**Small molecules in Pecorino hard sheep-milk cheese**

Pecorino is a hard, aged cheese made from sheep milk. It was extracted with ethanol and analysed by reversed-phase liquid chromatography and tandem mass spectrometry in positive ion mode. Compounds were named by matching fragment spectra to reference libraries, so the list covers only a small part of the cheese's chemistry.

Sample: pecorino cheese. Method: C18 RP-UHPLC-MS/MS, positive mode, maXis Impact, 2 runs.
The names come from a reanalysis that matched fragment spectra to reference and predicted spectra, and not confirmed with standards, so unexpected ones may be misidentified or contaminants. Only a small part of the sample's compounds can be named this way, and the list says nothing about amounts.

| metabolite | runs found in |
| --- | --- |
| Histidine | 2/2 |
| Tyrosyl-proline | 2/2 |
| Lumichrome | 1/2 |
| Tyr-C4:0 | 1/2 |
| Valylproline | 1/2 |

Tyrosyl-proline and valylproline are dipeptides of the kind released from caseins as the cheese matures. Lumichrome forms when riboflavin, a vitamin present in milk, breaks down under light. Tyr-C4:0 links tyrosine to butyric acid, a short-chain fatty acid that is abundant in ruminant milk fat.